# Rattus norvegicus Cacna2d1, Voltage-dependent calcium channel subunit alpha-2/delta-1 [P54290]

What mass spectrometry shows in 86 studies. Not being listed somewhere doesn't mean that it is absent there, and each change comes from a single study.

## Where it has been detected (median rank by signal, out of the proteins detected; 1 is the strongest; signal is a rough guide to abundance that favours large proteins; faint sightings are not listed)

- lateral septum | rank 170 of 3800 (1 study)
- medial amygdala | rank 220 of 4500 (1 study)
- medial prefrontal cortex | rank 280 of 4500 (1 study)
- neurointermediate lobe of pituitary | rank 380 of 7400 (2 studies, 350 to 410)
- plantaris muscle | rank 170 of 1100 (1 study)
- tibialis anterior muscle | rank 140 of 640 (1 study)
- nucleus accumbens | rank 460 of 5900 (2 studies)
- cerebrospinal fluid | rank 170 of 730 (2 studies, 78 to 250)
- muscle | rank 260 of 1400 (1 study)
- hippocampus | rank 470 of 4200 (10 studies, middle half 330 to 580)
- neocortex | rank 430 of 3300 (1 study)
- skeletal muscle | rank 380 of 2600 (2 studies, 340 to 430)
- cortical neurons | rank 480 of 3300 (2 studies, 420 to 540)
- gastrocnemius muscle | rank 170 of 400 (1 study)
- colon | rank 400 of 1800 (1 study)
- visual cortex | rank 450 of 1900 (1 study)
- frontal cortex | rank 880 of 5800 (2 studies, 290 to 1500)
- INS-1 cells | rank 830 of 5000 (1 study)
- right atrium | rank 1000 of 5700 (1 study)
- cerebellum molecular layer | rank 1000 of 5100 (1 study)
- left atrium | rank 1100 of 5600 (1 study)
- brain | rank 850 of 3100 (8 studies, middle half 530 to 1100)
- cerebral cortex | rank 980 of 3900 (1 study)
- cardiomyocytes | rank 1100 of 4700 (2 studies, 890 to 1400)
- cultured neuronal cells | rank 1300 of 6300 (1 study)
- right ventricle | rank 1200 of 5300 (1 study)
- left ventricle | rank 1300 of 5400 (1 study)
- INS-1 832/13 cells | rank 1000 of 3200 (1 study)
- spinal cord | rank 1400 of 5500 (4 studies, 370 to 2200)
- cochlea | rank 840 of 2000 (1 study)
- heart ventricle | rank 970 of 2100 (1 study)
- PC12 cells | rank 1300 of 3900 (1 study)
- atrial cardiomyocytes | rank 1600 of 4400 (1 study)
- cerebellar white matter | rank 1600 of 4900 (1 study)
- R28 cells | rank 1600 of 4200 (1 study)
- heart left ventricle | rank 1400 of 3400 (3 studies, 580 to 1900)
- spinal dorsal horn | rank 1000 of 1700 (1 study)
- heart | rank 1400 of 3200 (8 studies, middle half 1100 to 1600)
- INS-1E cells | rank 2100 of 6300 (2 studies, 1400 to 2700)
- cardiomyocyte-neuron co-culture | rank 1300 of 2500 (1 study)
- biotube graft | rank 1100 of 1600 (1 study)
- kidney | rank 2300 of 7300 (3 studies, 1700 to 3400)
- bone marrow mesenchymal stromal cells | rank 2400 of 7300 (1 study)
- lung | rank 2100 of 5100 (3 studies, 1500 to 3100)
- prostate | rank 1900 of 3900 (1 study)
- trigeminal ganglion | rank 2600 of 4800 (1 study)
- glomerulus | rank 3600 of 6200 (1 study)

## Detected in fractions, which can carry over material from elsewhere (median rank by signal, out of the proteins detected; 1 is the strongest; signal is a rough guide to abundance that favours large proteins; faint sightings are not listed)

- cortical neurons, cell surface | rank 11 of 830 (1 study)
- frontal cortex, synaptosomes | rank 180 of 6700 (1 study)
- hippocampus, synaptoneurosomes | rank 170 of 3800 (1 study)
- cultured neurons, membranes | rank 150 of 2300 (1 study)
- prefrontal cortex, synaptosomes | rank 140 of 1800 (1 study)
- prefrontal cortex, non-synaptic mitochondria | rank 120 of 960 (1 study)
- cardiomyocytes, membranes and myofilaments | rank 190 of 1500 (1 study)
- hippocampus, synaptosomes | rank 240 of 2100 (1 study)
- cultured neuronal cells, culture medium | rank 310 of 2900 (1 study)
- INS-1E cells, nucleus | rank 790 of 9300 (1 study)
- striatum, membranes | rank 440 of 2400 (1 study)
- right ventricle, mitochondria | rank 510 of 2500 (1 study)
- L6 myoblasts, membranes | rank 820 of 6200 (1 study)
- PC12 cells, culture medium | rank 460 of 1600 (2 studies, 360 to 560)
- brain, synaptic vesicles | rank 570 of 2300 (2 studies, 400 to 740)

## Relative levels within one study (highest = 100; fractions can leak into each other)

- skeletal muscle 100, brain 58, heart 9, lung 7, down to kidney 2
- skeletal muscle 100, lung 12, kidney 5, testis 4
- fractions of INS-1E cells: nucleus 100, whole 12, membranes 9, cytoplasm 2

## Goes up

- 1 day of differentiation vs undifferentiated myoblasts [membrane-enriched fraction of rat L6 myoblast cell line differentiated into myotubes]: 1.7x (n=3)
- 3 days of differentiation vs undifferentiated myoblasts [membrane-enriched fraction of rat L6 myoblast cell line differentiated into myotubes]: 1.4x (n=3)
- 7-day myotubes vs undifferentiated myoblasts [membrane-enriched fraction of rat L6 myoblast cell line differentiated into myotubes]: 1.9x (n=3)

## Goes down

- TNBS-induced ulcerative colitis vs untreated control [colon tissue of rats]: 1.8x (n=3)

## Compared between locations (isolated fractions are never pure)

- brain vs liver [Rattus norvegicus]: quantified only in brain (n=3)
- cytoplasm vs total lysate [Rattus norvegicus INS-1E cells]: 8x lower (n=3)
- nucleus vs total lysate [Rattus norvegicus INS-1E cells]: 7.3x higher (n=3)
- kidney vs lung [Rattus norvegicus]: 2.8x lower (n=8, technical repeats)
- liver vs brain [Rattus norvegicus]: 30x lower (n=8, technical repeats)
- lung vs kidney [Rattus norvegicus]: 2.1x higher (n=4)
- skeletal muscle vs liver, both fresh frozen [Rattus norvegicus]: quantified only in muscle frozen (n=4)
- skeletal muscle vs heart [Rattus norvegicus]: 13x higher (n=8, technical repeats)
- leg muscle vs kidney [Rattus norvegicus]: 21x higher (n=4)